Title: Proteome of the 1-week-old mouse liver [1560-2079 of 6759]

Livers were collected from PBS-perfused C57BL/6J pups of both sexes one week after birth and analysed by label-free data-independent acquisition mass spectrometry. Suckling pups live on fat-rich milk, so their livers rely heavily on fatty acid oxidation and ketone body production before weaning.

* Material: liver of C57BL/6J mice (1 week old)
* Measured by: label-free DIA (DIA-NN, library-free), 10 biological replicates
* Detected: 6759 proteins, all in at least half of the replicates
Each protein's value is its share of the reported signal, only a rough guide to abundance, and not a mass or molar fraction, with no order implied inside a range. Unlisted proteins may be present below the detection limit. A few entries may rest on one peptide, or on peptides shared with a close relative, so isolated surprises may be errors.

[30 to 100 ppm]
9930021J03Rik (RIKEN cDNA 9930021J03 gene); A1cf (APOBEC1 complementation factor); Abcb11 (Bile salt export pump); Abcb1a (ATP-dependent translocase ABCB1); Abcb6 (ATP-binding cassette sub-family B member 6); Abcc6 (ATP-binding cassette sub-family C member 6); Abcf1 (ATP-binding cassette sub-family F member 1); Abhd2 (Monoacylglycerol lipase ABHD2); Acaca (Acetyl-CoA carboxylase 1); Acot8 (Acyl-coenzyme A thioesterase 8); Acp6 (Lysophosphatidic acid phosphatase type 6); Acsm5 (Acyl-coenzyme A synthetase ACSM5, mitochondrial); Acss1 (Acetyl-coenzyme A synthetase 2-like, mitochondrial); Actbl2 (Beta-actin-like protein 2); Adar (Double-stranded RNA-specific adenosine deaminase); Adprs (ADP-ribosylhydrolase ARH3); Adss2 (Adenylosuccinate synthetase isozyme 2); Afg2a (ATPase family gene 2 protein homolog A); Agl (Glycogen debranching enzyme).
Agt (Angiotensinogen); Ahcyl1 (S-adenosylhomocysteine hydrolase-like protein 1); Akr1b8 (Aldose reductase-related protein 2); Akr1c20 (Akr1c20 protein); Aldh16a1 (Aldehyde dehydrogenase family 16 member A1); Alg5 (Dolichyl-phosphate beta-glucosyltransferase); Anxa3 (Annexin A3); Ap1s1 (AP-1 complex subunit sigma-1A); Ap2a1 (AP-2 complex subunit alpha-1); Ap3b1 (AP-3 complex subunit beta-1); Apoc1 (Apolipoprotein C-I); Apoo (MICOS complex subunit Mic26); Arf6 (ADP-ribosylation factor 6); Arhgap1 (Rho GTPase-activating protein 1); Arhgdib (Rho GDP-dissociation inhibitor 2); Arl1 (ADP-ribosylation factor-like protein 1); Arl6ip5 (PRA1 family protein 3); Arpc1a (Actin-related protein 2/3 complex subunit 1A); Arpp19 (cAMP-regulated phosphoprotein 19).
Arsb (Arylsulfatase B); Asah1 (Acid ceramidase); Atad1 (Outer mitochondrial transmembrane helix translocase); Atg3 (Ubiquitin-like-conjugating enzyme ATG3); Atp1b3 (Sodium/potassium-transporting ATPase subunit beta-3); Atrip (ATR-interacting protein); Bag6 (Large proline-rich protein BAG6); Bche (Cholinesterase); Bcl2l13 (Bcl-2-like protein 13); Blvra (Biliverdin reductase A); Bola1 (BolA-like protein 1); Cacybp (Calcyclin-binding protein); Camp (Cathelicidin antimicrobial peptide); Capza1 (F-actin-capping protein subunit alpha-1); Cars1 (Cysteine--tRNA ligase, cytoplasmic); Casp3 (Caspase-3); Casp8 (Caspase-8); Cavin2 (Caveolae-associated protein 2); Cbr3 (Carbonyl reductase [NADPH] 3).
Cbx3 (Chromobox protein homolog 3); Cbx5 (Chromobox protein homolog 5); Ccar1 (Cell division cycle and apoptosis regulator protein 1); Ccdc25 (Coiled-coil domain-containing protein 25); Ccdc47 (PAT complex subunit CCDC47); Cd209g (CD209g antigen); Cd36 (Platelet glycoprotein 4); Cd38 (ADP-ribosyl cyclase/cyclic ADP-ribose hydrolase 1); Cda (Cytidine deaminase); Ces1c (Carboxylesterase 1C); Ces2g (Carboxylic ester hydrolase); Cfb (Complement factor B); Cfi (Complement factor I); Cgn (Cingulin); Chil3 (Chitinase-like protein 3); Chmp1a (Charged multivesicular body protein 1a); Chmp2a (Charged multivesicular body protein 2a); Chmp4b (Charged multivesicular body protein 4b); Chp1 (Calcineurin B homologous protein 1).
Ckap4 (Cytoskeleton-associated protein 4); Clec4f (C-type lectin domain family 4 member F); Clpp (ATP-dependent Clp protease proteolytic subunit, mitochondrial); Cltb (Clathrin light chain B); Cmas (N-acylneuraminate cytidylyltransferase); Cntnap2 (Contactin-associated protein-like 2); Coa6 (Cytochrome c oxidase assembly factor 6 homolog); Col18a1 (Collagen alpha-1(XVIII) chain); Colgalt1 (Procollagen galactosyltransferase 1); Commd9 (COMM domain-containing protein 9); Cops2 (COP9 signalosome complex subunit 2); Cops3 (COP9 signalosome complex subunit 3); Cops4 (COP9 signalosome complex subunit 4); Cops6 (COP9 signalosome complex subunit 6); Coq6 (Ubiquinone biosynthesis monooxygenase COQ6, mitochondrial); Cox17 (Cytochrome c oxidase copper chaperone); Cpq (Carboxypeptidase Q); Cpsf1 (Cleavage and polyadenylation specificity factor subunit 1); Cpsf6 (Cleavage and polyadenylation specificity factor subunit 6).
Crat (Carnitine O-acetyltransferase); Creld2 (Protein disulfide isomerase Creld2); Crk (Adapter molecule crk); Cryzl2 (Quinone oxidoreductase-like protein 2); Csde1 (Cold shock domain-containing protein E1); Csk (Tyrosine-protein kinase CSK); Csnk2a1 (Casein kinase II subunit alpha); Csnk2b (Casein kinase II subunit beta); Csrp1 (Cysteine and glycine-rich protein 1); Cstdc5 (Cystatin domain-containing 5); Ctps2 (CTP synthase 2); Ctss (Cathepsin S); Cxadr (Coxsackievirus and adenovirus receptor homolog); Cxcl15 (C-X-C motif chemokine 15); Cyp4f14 (Leukotriene-B4 omega-hydroxylase 3); Cyrib (CYFIP-related Rac1 interactor B); Czib (CXXC motif containing zinc binding protein); Dcps (m7GpppX diphosphatase); Dcun1d1 (DCN1-like protein 1).
Ddx17 (Probable ATP-dependent RNA helicase DDX17); Dek (Protein DEK); Dera (Deoxyribose-phosphate aldolase); Derl1 (Derlin-1); Derl2 (Derlin-2); Dhrs7 (Dehydrogenase/reductase SDR family member 7); Dhtkd1 (2-oxoadipate dehydrogenase complex component E1); Dis3l (DIS3-like exonuclease 1); Dnaja3 (DnaJ homolog subfamily A member 3, mitochondrial); Dnajb11 (DnaJ homolog subfamily B member 11); Dnajc11 (DnaJ homolog subfamily C member 11); Dnm1 (Dynamin-1); Dync1i2 (Cytoplasmic dynein 1 intermediate chain 2); Dynlrb1 (Dynein light chain roadblock-type 1); Echdc1 (Ethylmalonyl-CoA decarboxylase); Efhd2 (EF-hand domain-containing protein D2); Eftud2 (116 kDa U5 small nuclear ribonucleoprotein component); Ehd4 (EH domain-containing protein 4); Ei24 (Etoposide-induced protein 2.4).
Eif1 (Eukaryotic translation initiation factor 1); Eif1a (Eukaryotic translation initiation factor 1A); Eif3j1/Eif3j2 (Eukaryotic translation initiation factor 3 subunit J-A); Eif3m (Eukaryotic translation initiation factor 3 subunit M); Eif4a2 (Eukaryotic initiation factor 4A-II); Eif4g2 (Eukaryotic translation initiation factor 4 gamma 2); Eif5b (Eukaryotic translation initiation factor 5B); Elane (Neutrophil elastase); Entpd5 (Ectonucleoside triphosphate diphosphohydrolase 5); Eny2 (Transcription and mRNA export factor ENY2); Epb41l2 (Band 4.1-like protein 2); Eps8l2 (Epidermal growth factor receptor kinase substrate 8-like protein 2); Erbin (Erbin); Ero1a (ERO1-like protein alpha); Etnppl (Ethanolamine-phosphate phospho-lyase); Ezr (Ezrin); F11r (Junctional adhesion molecule A); Fahd2a (Oxaloacetate tautomerase Fahd2a, mitochondrial); FAM120A (Constitutive coactivator of PPAR-gamma-like protein 1).
Farsa (Phenylalanine--tRNA ligase alpha subunit); Fbll1 (RNA 2'-O-methyltransferase FBLL1); Fcgr2 (Low affinity immunoglobulin gamma Fc region receptor II); Fcgrt (IgG receptor FcRn large subunit p51); Fdxr (NADPH:adrenodoxin oxidoreductase, mitochondrial); Fen1 (Flap endonuclease 1); Fermt3 (Fermitin family homolog 3); Fggy (FGGY carbohydrate kinase domain-containing protein); Fis1 (Mitochondrial fission 1 protein); Fkbp5 (Peptidyl-prolyl cis-trans isomerase FKBP5); Fkbp8 (Peptidyl-prolyl cis-trans isomerase FKBP8); Fndc3b (Fibronectin type III domain-containing protein 3B); Fscn1 (Fascin); Fuom (Fucose mutarotase); Fxr1 (RNA-binding protein FXR1); G3bp2 (Ras GTPase-activating protein-binding protein 2); G6pdx (Glucose-6-phosphate 1-dehydrogenase X); Gaa (Lysosomal alpha-glucosidase); Gabarapl2 (Gamma-aminobutyric acid receptor-associated protein-like 2).
Galns (N-acetylgalactosamine-6-sulfatase); Galt (Galactose-1-phosphate uridylyltransferase); Gbe1 (1,4-alpha-glucan-branching enzyme); Get3 (ATPase GET3); Gfer (FAD-linked sulfhydryl oxidase ALR); Gfm1 (Elongation factor G, mitochondrial); Ggt5 (Glutathione hydrolase 5 proenzyme); Glb1 (Beta-galactosidase); Glg1 (Golgi apparatus protein 1); Gm2a (Ganglioside GM2 activator); Gmfb (Glia maturation factor beta); Gmppb (Mannose-1-phosphate guanylyltransferase catalytic subunit beta); Gna11 (Guanine nucleotide-binding protein subunit alpha-11); Gne (Bifunctional UDP-N-acetylglucosamine 2-epimerase/N-acetylmannosamine kinase); Gnpda1 (Glucosamine-6-phosphate deaminase 1); Gns (N-acetylglucosamine-6-sulfatase); Gpd1l (Glycerol-3-phosphate dehydrogenase 1-like protein); Gphn (Gephyrin); Gps1 (COP9 signalosome complex subunit 1).
Gpx7 (Glutathione peroxidase 7); Grb10 (Growth factor receptor-bound protein 10); Gsdmd (Gasdermin-D); Gspt1 (Eukaryotic peptide chain release factor GTP-binding subunit ERF3A); Gstm4 (Glutathione S-transferase Mu 4); Gstm5 (Glutathione S-transferase Mu 5); Gstm7 (Glutathione S-transferase Mu 7); Gstt3 (Glutathione S-transferase theta-3); Gykl1 (Glycerol kinase); H1-3 (Histone H1.3); H2-Q7 (H-2 class I histocompatibility antigen, Q7 alpha chain); Hacd2 (Very-long-chain (3R)-3-hydroxyacyl-CoA dehydratase 2); Hal (Histidine ammonia-lyase); Hdhd2 (Haloacid dehalogenase-like hydrolase domain-containing protein 2); Hdhd3 (Haloacid dehalogenase-like hydrolase domain-containing protein 3); Hmbs (Porphobilinogen deaminase); Hmgb3 (High mobility group protein B3); Hmgn5 (High mobility group nucleosome-binding domain-containing protein 5); Hnrnpdl (Heterogeneous nuclear ribonucleoprotein D-like).
Hnrnph2 (Heterogeneous nuclear ribonucleoprotein H2); Hnrnpr (Heterogeneous nuclear ribonucleoprotein R); Hnrnpul1 (Heterogeneous nuclear ribonucleoprotein U-like protein 1); Hras (GTPase HRas); Hsbp1 (Heat shock factor-binding protein 1); Hsd3b1 (3 beta-hydroxysteroid dehydrogenase/Delta 5-->4-isomerase type 1); Htatip2 (Protein HTATIP2); Ide (Insulin-degrading enzyme); Ier3ip1 (Immediate early response 3-interacting protein 1); Ifi35 (Interferon-induced 35 kDa protein homolog); Ighg2c (Immunoglobulin heavy constant gamma 2C); Ilf2 (Interleukin enhancer-binding factor 2); Ilf3 (Interleukin enhancer-binding factor 3); Ilk (Scaffold protein ILK); Ilvbl (2-hydroxyacyl-CoA lyase 2); Impdh2 (Inosine-5'-monophosphate dehydrogenase 2); Iqgap1 (Ras GTPase-activating-like protein IQGAP1); Irgm1 (Immunity-related GTPase family M protein 1); Isg15 (Ubiquitin-like protein ISG15).
Ist1 (IST1 homolog); Itga1 (Integrin alpha-1); Itpa (Inosine triphosphate pyrophosphatase); Kctd12 (BTB/POZ domain-containing protein KCTD12); Kdm1a (Lysine-specific histone demethylase 1A); Keg1 (Glycine N-acyltransferase-like protein Keg1); Kras (GTPase KRas); Krt20 (Keratin, type I cytoskeletal 20); Larp1 (La-related protein 1); Lars1 (Leucine--tRNA ligase, cytoplasmic); Lcn2 (Neutrophil gelatinase-associated lipocalin); Ldhb (L-lactate dehydrogenase B chain); Lims1 (LIM and senescent cell antigen-like-containing domain protein 1); Lin7c (Protein lin-7 homolog C); Lmf2 (Lipase maturation factor 2); Lmnb2 (Lamin-B2); Lmo7 (LIM domain only 7); Lpgat1 (Acyl-CoA:lysophosphatidylglycerol acyltransferase 1); Lrp2 (Low-density lipoprotein receptor-related protein 2).
Lrrc47 (Leucine-rich repeat-containing protein 47); Lsm3 (U6 snRNA-associated Sm-like protein LSm3); Lsm6 (U6 snRNA-associated Sm-like protein LSm6); Lss (Lanosterol synthase); Luc7l2 (Putative RNA-binding protein Luc7-like 2); Lyrm4 (LYR motif-containing protein 4); Lyve1 (Lymphatic vessel endothelial hyaluronic acid receptor 1); Macf1 (Microtubule-actin cross-linking factor 1, isoforms 1/2/3/4); Magoh/Magohb (Protein mago nashi homolog); Mal2 (Protein MAL2); Maoa (Amine oxidase [flavin-containing] A); Map2k2 (Dual specificity mitogen-activated protein kinase kinase 2); Mapk14 (Mitogen-activated protein kinase 14); Mapk3 (Mitogen-activated protein kinase 3); Mapre1 (Microtubule-associated protein RP/EB family member 1); Marchf6 (E3 ubiquitin-protein ligase MARCHF6); Marcksl1 (MARCKS-related protein); Mars1 (Methionine--tRNA ligase, cytoplasmic); Mbl1 (Mannose-binding protein A).
Mbl2 (Mannose-binding protein C); Mcee (Methylmalonyl-CoA epimerase, mitochondrial); Mcm2 (DNA replication licensing factor MCM2); Mcm3 (DNA replication licensing factor MCM3); Mcm4 (DNA replication licensing factor MCM4); Mcm5 (DNA replication licensing factor MCM5); Mdp1 (Magnesium-dependent phosphatase 1); Mesd (LRP chaperone MESD); Metap1 (Methionine aminopeptidase 1); Mgst3 (Glutathione S-transferase 3, mitochondrial); Micos10 (MICOS complex subunit Mic10); Micos13 (MICOS complex subunit MIC13); Minpp1 (Multiple inositol polyphosphate phosphatase 1); Mix23 (Protein MIX23); Mri1 (Methylthioribose-1-phosphate isomerase); Mrpl21 (Large ribosomal subunit protein bL21m); Mrpl50 (Large ribosomal subunit protein mL50); Mrpl9 (Large ribosomal subunit protein bL9m); Mrps16 (Small ribosomal subunit protein bS16m).
Mrps34 (Small ribosomal subunit protein mS34); Mrps5 (Small ribosomal subunit protein uS5m); Mrrf (Ribosome-recycling factor, mitochondrial); Msl1 (Male-specific lethal 1 homolog); mt-Nd3 (NADH-ubiquinone oxidoreductase chain 3); Mtch1 (Mitochondrial carrier homolog 1); Mtco1 (Cytochrome c oxidase subunit 1); Mtdh (Protein LYRIC); Mtnd1 (NADH-ubiquinone oxidoreductase chain 1); Mtnd4 (NADH-ubiquinone oxidoreductase chain 4); Mtx1 (Metaxin-1); Mvp (Major vault protein); Myadm (Myeloid-associated differentiation marker); Mybbp1a (Myb-binding protein 1A); Myo15a (Unconventional myosin-XV); Myo1c (Unconventional myosin-Ic); Myo1d (Unconventional myosin-Id); Naa15 (N-alpha-acetyltransferase 15, NatA auxiliary subunit); Nars2 (Asparaginyl-tRNA synthetase).
Nasp (Nuclear autoantigenic sperm protein); Naxd (ATP-dependent (S)-NAD(P)H-hydrate dehydratase); Nceh1 (Neutral cholesterol ester hydrolase 1); Ncstn (Nicastrin); Ndrg1 (Protein NDRG1); Niban1 (Protein Niban 1); Nmral1 (NmrA-like family domain-containing protein 1); Nmt1 (Glycylpeptide N-tetradecanoyltransferase 1); Nop56 (Nucleolar protein 56); Npepl1 (Probable aminopeptidase NPEPL1); Npl (N-acetylneuraminate lyase); Nrdc (Nardilysin); Nsf (Vesicle-fusing ATPase); Nt5c (5'(3')-deoxyribonucleotidase, cytosolic type); Nudcd2 (NudC domain-containing protein 2); Nudt21 (Cleavage and polyadenylation specificity factor subunit 5); Nudt5 (ADP-sugar pyrophosphatase); Nudt7 (Peroxisomal coenzyme A diphosphatase NUDT7); Numb (Protein numb homolog).
Nup205 (Nucleoporin 205); Ociad1 (OCIA domain-containing protein 1); Or12e10 (Olfactory receptor); Ostf1 (Osteoclast-stimulating factor 1); Oxsr1 (Serine/threonine-protein kinase OSR1); Pabpn1 (Polyadenylate-binding protein 2); Pafah2 (Platelet-activating factor acetylhydrolase 2, cytoplasmic); Paip1 (Polyadenylate-binding protein-interacting protein 1); Pak2 (Serine/threonine-protein kinase PAK 2); Parp9 (Protein mono-ADP-ribosyltransferase PARP9); Parpbp (PCNA-interacting partner); Pck2 (Phosphoenolpyruvate carboxykinase [GTP], mitochondrial); Pcyt1a (Choline-phosphate cytidylyltransferase A); Pdap1 (28 kDa heat- and acid-stable phosphoprotein); Pdcd6 (Programmed cell death protein 6); Pds5b (Sister chromatid cohesion protein PDS5 homolog B); Pdxdc1 (Pyridoxal-dependent decarboxylase domain-containing protein 1); Pex19 (Peroxisomal biogenesis factor 19); Pf4 (Platelet factor 4).
Pfdn1 (Prefoldin subunit 1); Pfdn5 (Prefoldin subunit 5); Pfkp (ATP-dependent 6-phosphofructokinase, platelet type); Pgm2 (Phosphopentomutase); Pgp (Glycerol-3-phosphate phosphatase); Phf5a (PHD finger-like domain-containing protein 5A); Phpt1 (14 kDa phosphohistidine phosphatase); Phyhd1 (Phytanoyl-CoA dioxygenase domain-containing protein 1); Phyhipl (Phytanoyl-CoA hydroxylase-interacting protein-like); Pisd (Phosphatidylserine decarboxylase proenzyme, mitochondrial); Pitpnb (Phosphatidylinositol transfer protein beta isoform); Pitrm1 (Presequence protease, mitochondrial); Plaa (Phospholipase A-2-activating protein); Plbd1 (Phospholipase B-like 1); Pld3 (5'-3' exonuclease PLD3); Pls3 (Plastin-3); Pmp2 (Myelin P2 protein); Poldip2 (Polymerase delta-interacting protein 2); Ppa2 (Inorganic pyrophosphatase 2, mitochondrial).
Ppat (Amidophosphoribosyltransferase); Ppbp (Chemokine subfamily B Cys-X-Cys); Ppcs (Phosphopantothenate--cysteine ligase); Ppfibp1 (Liprin-beta-1); Ppl (Periplakin); Ppm1a (Protein phosphatase 1A); Ppm1b (Protein phosphatase 1B); Ppp1cb (Serine/threonine-protein phosphatase PP1-beta catalytic subunit); Ppp1r7 (Protein phosphatase 1 regulatory subunit 7); Ppp3ca (Protein phosphatase 3 catalytic subunit alpha); Pqbp1 (Polyglutamine-binding protein 1); Prcp (Lysosomal Pro-X carboxypeptidase); Prkacb (cAMP-dependent protein kinase catalytic subunit beta); Prmt1 (Protein arginine N-methyltransferase 1); Prpf8 (Pre-mRNA-processing-splicing factor 8); Prps1 (Ribose-phosphate pyrophosphokinase 1); Psmb9 (Proteasome subunit beta type-9); Psmd5 (26S proteasome non-ATPase regulatory subunit 5); Psmf1 (Proteasome inhibitor PI31 subunit).
Pspc1 (Paraspeckle component 1); Psph (Phosphoserine phosphatase); Ptcd3 (Small ribosomal subunit protein mS39); Ptges2 (Prostaglandin E synthase 2); Ptgr1 (Prostaglandin reductase 1); Ptpn6 (Tyrosine-protein phosphatase non-receptor type 6); Pura (Transcriptional activator protein Pur-alpha); Pxmp2 (Peroxisomal membrane protein 2); Pxmp4 (Peroxisomal membrane protein 4); Qki (KH domain-containing RNA-binding protein QKI); Rab5a (Ras-related protein Rab-5A); Rabggta (Geranylgeranyl transferase type-2 subunit alpha); Ranbp3 (Ran-binding protein 3); Rangap1 (Ran GTPase-activating protein 1); Rbbp9 (Serine hydrolase RBBP9); Rbm14 (RNA-binding protein 14); Rbm39 (RNA-binding protein 39); Rbmxl1 (RNA binding motif protein, X-linked-like-1); Rbx1 (E3 ubiquitin-protein ligase RBX1).
Rcc1 (Regulator of chromosome condensation); Rcc2 (Protein RCC2); Rcn3 (Reticulocalbin-3); Rdh16f2 (Cis-retinol/3alpha hydroxysterol short-chain dehydrogenase-like protein); Rhog (Rho-related GTP-binding protein RhoG); Rigi (Antiviral innate immune response receptor RIG-I); Rmdn3 (Regulator of microtubule dynamics protein 3); Rnaset2a/Rnaset2b (Ribonuclease T2-A); Rnf185 (E3 ubiquitin-protein ligase RNF185); Rnf213 (E3 ubiquitin-protein ligase RNF213); Rnpep (Aminopeptidase B); Romo1 (Reactive oxygen species modulator 1); Rps6ka3 (Ribosomal protein S6 kinase alpha-3); Rras2 (Ras-related protein R-Ras2); Rsu1 (Ras suppressor protein 1); Ruvbl1 (RuvB-like 1); Ruvbl2 (RuvB-like 2); S100a6 (Protein S100-A6); Sae1 (SUMO-activating enzyme subunit 1).
Safb (Scaffold attachment factor B1); Scfd1 (Sec1 family domain-containing protein 1); Scpep1 (Retinoid-inducible serine carboxypeptidase); Scrn2 (Secernin-2); Sdf2l1 (Stromal cell-derived factor 2-like protein 1); Sec14l4 (SEC14-like protein 4); Sec23b (Protein transport protein Sec23B); Sec24d (Sec24-related gene family, member D (S. cerevisiae)); Sec63 (Translocation protein SEC63 homolog); Sephs1 (Selenide, water dikinase 1); Serpina1b (Alpha-1-antitrypsin 1-2); Sf1 (Splicing factor 1); Sf3a3 (Splicing factor 3A subunit 3); Sf3b1 (Splicing factor 3B subunit 1); Sgpl1 (Sphingosine-1-phosphate lyase 1); Skic8 (Superkiller complex protein 8); Slc3a2 (Amino acid transporter heavy chain SLC3A2); Slc44a3 (Choline transporter-like protein 3); Slc67a1 (Solute carrier family 22 member 18).
Slc6a11 (Sodium- and chloride-dependent GABA transporter 3); Slirp (SRA stem-loop-interacting RNA-binding protein, mitochondrial); Smarcd1 (SWI/SNF-related matrix-associated actin-dependent regulator of chromatin subfamily D member 1); Snap23 (Synaptosomal-associated protein 23); Snrnp200 (U5 small nuclear ribonucleoprotein 200 kDa helicase); Snrpa1 (U2 small nuclear ribonucleoprotein A'); Snx6 (Sorting nexin-6); Spcs1 (Signal peptidase complex subunit 1); Spmap2l (Sperm microtubule associated protein 2-like); Srp68 (Signal recognition particle subunit SRP68); Srp72 (Signal recognition particle subunit SRP72); Srprb (Signal recognition particle receptor subunit beta); Srrm2 (Serine/arginine repetitive matrix protein 2); Srrt (Serrate RNA effector molecule homolog); Srsf10 (Serine/arginine-rich splicing factor 10); Ssr3 (Translocon-associated protein subunit gamma); Stab2 (Stabilin-2); Stat3 (Signal transducer and activator of transcription 3); Stat5b (Signal transducer and activator of transcription 5B).
Steap3 (Metalloreductase STEAP3); Strap (Serine-threonine kinase receptor-associated protein); Supt6h (Transcription elongation factor SPT6); Synm (Synemin); Taco1 (Translational activator of cytochrome c oxidase 1); Taok3 (Serine/threonine-protein kinase TAO3); Tapbp (Tapasin); Tbl2 (Transducin beta-like protein 2); Tcea1 (Transcription elongation factor A protein 1); Tecpr2 (Tectonin beta-propeller repeat-containing 2); Tfr2 (Transferrin receptor protein 2); Thbs1 (Thrombospondin-1); Thrap3 (Thyroid hormone receptor-associated protein 3); Tial1 (Nucleolysin TIAR); Timm10 (Mitochondrial import inner membrane translocase subunit Tim10); Tjp1 (Tight junction protein 1); Tmbim6 (Bax inhibitor 1); Tmem109 (Voltage-gated monoatomic cation channel TMEM109); Tmem14c (Transmembrane protein 14C).
Tmem214 (Transmembrane protein 214); Tmem258 (Dolichyl-diphosphooligosaccharide--protein glycosyltransferase subunit TMEM258); Tmem30a (Cell cycle control protein 50A); Tmem33 (Transmembrane protein 33); Tmlhe (Trimethyllysine dioxygenase, mitochondrial); Tmod3 (Tropomodulin-3); Tmx2 (Thioredoxin-related transmembrane protein 2); Tnfaip8l1 (Tumor necrosis factor alpha-induced protein 8-like protein 1); Tnpo1 (Transportin-1); Tomm40 (Mitochondrial import receptor subunit TOM40 homolog); Top1 (DNA topoisomerase 1); Tpp2 (Tripeptidyl-peptidase 2); Tram1 (Translocating chain-associated membrane protein 1); Trappc3 (Trafficking protein particle complex subunit 3); Trmt112 (Multifunctional methyltransferase subunit TRM112-like protein); Tsr2 (Pre-rRNA-processing protein TSR2 homolog); Ttbk1 (Tau-tubulin kinase 1); Tubal3 (Tubulin alpha chain-like 3); Tubg1 (Tubulin gamma-1 chain).
Twf1 (Twinfilin-1); Twf2 (Twinfilin-2); U2af2 (Splicing factor U2AF 65 kDa subunit); Uba2 (SUMO-activating enzyme subunit 2); Ube2z (Ubiquitin-conjugating enzyme E2 Z); Ubfd1 (Ubiquitin domain-containing protein UBFD1); Ubl5 (Ubiquitin-like protein 5); Uchl3 (Ubiquitin carboxyl-terminal hydrolase isozyme L3); Uchl5 (Ubiquitin carboxyl-terminal hydrolase isozyme L5); Ufl1 (E3 UFM1-protein ligase 1); Urad (2-oxo-4-hydroxy-4-carboxy-5-ureidoimidazoline decarboxylase); Usp14 (Ubiquitin carboxyl-terminal hydrolase 14); Usp7 (Ubiquitin carboxyl-terminal hydrolase 7); Vamp3 (Vesicle-associated membrane protein 3); Vapb (Vesicle-associated membrane protein-associated protein B); Vasp (Vasodilator-stimulated phosphoprotein); Vtn (Vitronectin); Vwa5a (von Willebrand factor A domain-containing protein 5A); Wars1 (Tryptophan--tRNA ligase, cytoplasmic).
Wsb2 (WD repeat and SOCS box-containing protein 2); Xpnpep1 (Xaa-Pro aminopeptidase 1); Xpo1 (Exportin-1); Yipf5 (Protein YIPF5); Zfp872 (Zinc finger protein 872); Znf207 (BUB3-interacting and GLEBS motif-containing protein ZNF207); Znf706 (Zinc finger protein 706).